# Calcium-activated chloride channel regulator 2 (Clca2) in Mus musculus

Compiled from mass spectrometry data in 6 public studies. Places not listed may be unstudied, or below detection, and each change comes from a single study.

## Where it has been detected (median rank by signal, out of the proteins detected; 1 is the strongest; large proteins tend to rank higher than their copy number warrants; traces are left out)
* back skin	no. 1600 of 3600 (1 study)
* paw skin	no. 4400 of 6900 (2 studies, 3900 to 4900)

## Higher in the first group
* RDEB vs wild type, 3-4 weeks old — forepaws of mice — 9.5x (n=3)
* zileuton vs vehicle gel, both with imiquimod — back skin of adult mice — 2.1x (n=6)
* cligosiban vs vehicle gel, both with imiquimod — back skin of adult mice — 1.6x (n=6)
* anti-IL-17RA antibody vs vehicle gel, both with imiquimod — back skin of adult mice — 1.9x (n=6)

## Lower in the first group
* dietary restriction vs ad libitum feeding — small intestinal crypts of young mice — 2.6x (n=4)

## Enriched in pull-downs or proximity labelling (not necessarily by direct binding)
* FZD4-BioID pull-down vs GFP-BioID pull-down — streptavidin pull-downs of V5-FZD4-BioID from mouse bEnd.3 brain endothelial cells vs streptavidin pull-downs of GFP-BioID from mouse bEnd.3 brain endothelial cells — quantified only in FZD4 bait (n=2)